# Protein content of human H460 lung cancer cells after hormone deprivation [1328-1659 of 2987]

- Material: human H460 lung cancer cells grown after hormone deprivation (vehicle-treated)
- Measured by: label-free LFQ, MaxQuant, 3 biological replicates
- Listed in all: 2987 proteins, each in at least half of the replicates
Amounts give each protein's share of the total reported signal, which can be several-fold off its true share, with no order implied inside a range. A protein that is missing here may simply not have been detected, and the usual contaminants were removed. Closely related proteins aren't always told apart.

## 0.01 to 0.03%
symbol	accession
AARS1	P49588
ABCC1	P33527
ABRACL	Q9P1F3
ACADM	P11310
ACAT2	Q9BWD1
ACOT9	Q9Y305
ACTL6A	O96019
ADPGK	Q9BRR6
ADSL	P30566
AK1	P00568
AKAP8	O43823
ALDH7A1	P49419
ANXA6	P08133
AP2A1	O95782
ARF6	P62330
ARPC2	O15144
ARPC4	P59998
ATL3	Q6DD88
ATOX1	O00244
ATP6V1A	P38606
ATP6V1B2	P21281
ATP6V1G1	O75348
BLVRA	P53004
BMS1	Q14692
BOP1	Q14137
BRD4	O60885
BUD31	P41223
CA12	O43570
CAPNS1	P04632
CBR3	O75828
CCDC124	Q96CT7
CD276	Q5ZPR3
CD2AP	Q9Y5K6
CD2BP2	O95400
CDC73	Q6P1J9
CHCHD2/CHCHD2P9	Q9Y6H1
CHD4	Q14839
CHERP	Q8IWX8
CLIP1	P30622
CLPX	O76031
CLUH	O75153
CMSS1	Q9BQ75
COA3	Q9Y2R0
COL5A2	P05997
COPA	P53621
COPB2	P35606
COPS3	Q9UNS2
COPZ1	P61923
CSTF1	Q05048
CYP4F11	Q9HBI6
DAD1	P61803
DARS2	Q6PI48
DCPS	Q96C86
DCTN2	Q13561
DDX50	Q9BQ39
DENR	O43583
DFFA	O00273
DIMT1	Q9UNQ2
DNAJC3	Q13217
DPM1	O60762
DRG1	Q9Y295
DSTN	P60981
DYNLRB1/DYNLRB2	Q9NP97
EHD1	Q9H4M9
EIF3H	O15372
EIF3K	Q9UBQ5
EIF3L	Q9Y262
EMC1	Q8N766
EPDR1	Q9UM22
ERCC3	P19447
ESD	P10768
ESF1	Q9H501
EXOSC6	Q5RKV6
EXOSC7	Q15024
FERMT3	Q86UX7
FIP1L1	Q6UN15
FKBP1A	P62942
FOXK1	P85037
GALNT2	Q10471
GCN1	Q92616
GEMIN5	Q8TEQ6
GLG1	Q92896
GMFB	P60983
GNAS	P63092
GPKOW	Q92917
GTF2F1	P35269
H1-0	P07305
H3C1/H3-4/H3-5	P68431
HIBCH	Q6NVY1
HINT2	Q9BX68
HK1	P19367
HNRNPUL2	Q1KMD3
HSDL2	Q6YN16
HSPA4L	O95757
IDE	P14735
IDH2	P48735
ILKAP	Q9H0C8
INF2	Q27J81
JPT2	Q9H910
KIF5B	P33176
KLC1	Q07866
KPNA3	O00505
KPNA4	O00629
L1CAM	P32004
LAS1L	Q9Y4W2
LEO1	Q8WVC0
LIMCH1	Q9UPQ0
LUC7L	Q9NQ29
MAGOHB	Q96A72
MAK16	Q9BXY0
MALSU1	Q96EH3
MAT2B	Q9NZL9
ME1	P48163
MLEC	Q14165
MRPL15	Q9P015
MRPL2	Q5T653
MRPL40	Q9NQ50
MRPL41	Q8IXM3
MRPL54	Q6P161
MRPS18A	Q9NVS2
MSH2	P43246
MYDGF	Q969H8
NCAPH	Q15003
NDUFA10	O95299
NDUFA13	Q9P0J0
NDUFA2	O43678
NDUFAF4	Q9P032
NDUFB1	O75438
NDUFV1	P49821
NELFA	Q9H3P2
NKRF	O15226
NMT1	P30419
NOC2L	Q9Y3T9
NOL11	Q9H8H0
NOL7	Q9UMY1
NOTCH3	Q9UM47
NPC2	P61916
NPLOC4	Q8TAT6
NPTN	Q9Y639
NQO2	P16083
NR0B1	P51843
NSDHL	Q15738
NUDT21	O43809
NUP205	Q92621
NUP214	P35658
NUP43	Q8NFH3
OPA1	O60313
OXA1L	Q15070
OXCT1	P55809
PAF1	Q8N7H5
PAK1IP1	Q9NWT1
PARN	O95453
PCK2	Q16822
PDCD11	Q14690
PDS5B	Q9NTI5
PFDN1	O60925
PHF5A	Q7RTV0
PICALM	Q13492
PLAUR	Q03405
PLRG1	O43660
PMM2	O15305
POLDIP2	Q9Y2S7
POLR1D	P0DPB6
POLR2E	P19388
PPAN	Q9NQ55
PPID	Q08752
PPP1R14B	Q96C90
PRMT5	O14744
PSMD12	O00232
PSMD8	P48556
PSMD9	O00233
PSME3IP1	Q9GZU8
PSMG1	O95456
PTRH2	Q9Y3E5
PWP2	Q15269
RAB21	Q9UL25
RAD23A	P54725
RAVER1	Q8IY67
RBM12	Q9NTZ6
RDH11	Q8TC12
RFC4	P35249
RFC5	P40937
RIF1	Q5UIP0
RPF2	Q9H7B2
RPL7L1	Q6DKI1
RRP1B	Q14684
RSL24D1	Q9UHA3
SAMM50	Q9Y512
SART3	Q15020
SCAMP1	O15126
SCAMP2	O15127
SCARB2	Q14108
SCP2	P22307
SCRIB	Q14160
SEC31A	O94979
SEC63	Q9UGP8
SERPINB9	P50453
SH3BGRL3	Q9H299
SLC1A4	P43007
SLC25A1	P53007
SLC25A13	Q9UJS0
SLC30A1	Q9Y6M5
SLC38A2	Q96QD8
SLTM	Q9NWH9
SMARCA5	O60264
SMARCC2	Q8TAQ2
SNX3	O60493
SOAT1	P35610
SPCS2	Q15005
SPCS3	P61009
SPTLC1	O15269
SRI	P30626
SRM	P19623
SRPRA	P08240
STAU1	O95793
STRBP	Q96SI9
STX12	Q86Y82
STX4	Q12846
SUCLG2	Q96I99
SYNE1	Q8NF91
SYNJ2BP	P57105
TBCB	Q99426
TBL3	Q12788
TFG	Q92734
THUMPD1	Q9NXG2
TIMM8B	Q9Y5J9
TIPRL	O75663
TM9SF2	Q99805
TMA16	Q96EY4
TMEM43	Q9BTV4
TRA2A	Q13595
TRIM25	Q14258
TRIP12	Q14669
TRMT1	Q9NXH9
TSR1	Q2NL82
TTLL12	Q14166
TWF1	Q12792
UBXN4	Q92575
UFM1	P61960
UPF1	Q92900
USO1	O60763
USP14	P54578
USP39	Q53GS9
UTP15	Q8TED0
VAT1	Q99536
VPS35	Q96QK1
WDR36	Q8NI36
WDR46	O15213
WDR55	Q9H6Y2
YARS1	P54577
YLPM1	P49750
ZC3H11A	O75152
ZCCHC8	Q6NZY4
ZMPSTE24	O75844

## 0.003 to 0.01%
gene	accession
ABCD3	P28288
ACBD3	Q9H3P7
ACOT1	Q86TX2
ADH5	P11766
AK4	P27144
ALDH1A1	P00352
ANXA7	P20073
ARHGEF2	Q92974
CAD	P27708
CELF1	Q92879
CNP	P09543
COPE	O14579
COX20	Q5RI15
CUL3	Q13618
DBNL	Q9UJU6
DDX10	Q13206
DDX51	Q8N8A6
DNAJB1	P25685
DR1	Q01658
DRAP1	Q14919
ECE1	P42892
EGFR	P00533
EIF2A	Q9BY44
ELOVL5	Q9NYP7
FAHD1	Q6P587
GADD45GIP1	Q8TAE8
GLOD4	Q9HC38
GNAI3	P08754
GNPDA1	P46926
GNPNAT1	Q96EK6
GOLIM4	O00461
GTF2E2	P29084
HPRT1	P00492
IFI16	Q16666
IGF2BP3	O00425
IRF2BP2	Q7Z5L9
LSM7	Q9UK45
METAP2	P50579
MRPL10	Q7Z7H8
MRPL17	Q9NRX2
MRPL28	Q13084
MRPL53	Q96EL3
MRPS30	Q9NP92
MYG1	Q9HB07
MYH10	P35580
NAP1L4	Q99733
NCBP1	Q09161
NDUFB7	P17568
NSUN5	Q96P11
NUDT19	A8MXV4
PCYT1A	P49585
PDCD4	Q53EL6
PFN2	P35080
POFUT1	Q9H488
POLR2C	P19387
POLR2I	P36954
PQBP1	O60828
PREB	Q9HCU5
PRNP	P04156
PYGL	P06737
QARS1	P47897
RALB	P11234
RFC3	P40938
RSRC2	Q7L4I2
SAFB2	Q14151
SCFD1	Q8WVM8
SEC11A	P67812
SEC16A	O15027
SEC23B	Q15437
SLC25A4	P12235
SMS	P52788
SRP68	Q9UHB9
SUGT1	Q9Y2Z0
SYMPK	Q92797
TXNDC17	Q9BRA2
WDR77	Q9BQA1
ZC3H18	Q86VM9
ZNF326	Q5BKZ1